# acp1, F-actin-capping protein subunit alpha in Schizosaccharomyces pombe

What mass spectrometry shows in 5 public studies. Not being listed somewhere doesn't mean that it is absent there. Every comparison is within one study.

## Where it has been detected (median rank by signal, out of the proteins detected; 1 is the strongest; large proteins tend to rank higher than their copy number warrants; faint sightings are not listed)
• cultured cells | no. 860 of 2400 (3 studies, 490 to 1100)

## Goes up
• Schizosaccharomyces pombe whole-cell lysates | phosphate-free medium for 8 h vs before starvation | 1.4×
• Schizosaccharomyces pombe whole-cell lysates | phosphate-free medium for 12 h vs before starvation | 1.6×
• Schizosaccharomyces pombe whole-cell lysates | phosphate-free medium for 24 h vs before starvation | 1.8×
• culture medium of Schizosaccharomyces pombe cells grown in defined synthetic medium for 12 h | phosphate starvation for 12 h vs phosphate-replete medium | 2× (n=3)